## PLEOSDRAFT_1051587 – Ribosomal protein L34e, Pleurotus ostreatus [A0A067NX31]

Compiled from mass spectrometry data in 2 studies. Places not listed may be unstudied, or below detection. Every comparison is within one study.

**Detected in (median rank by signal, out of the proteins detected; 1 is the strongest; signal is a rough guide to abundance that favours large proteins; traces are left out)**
- cultured cells | #160 of 3500 (2 studies, 150 to 180)

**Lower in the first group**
- xylose only vs glucose only as carbon source — Pleurotus ostreatus mycelium grown in submerged culture — 2.6-fold (n=2)
- 30% glucose/70% xylose vs glucose only as carbon source — Pleurotus ostreatus mycelium grown in submerged culture — 2.2-fold (n=2)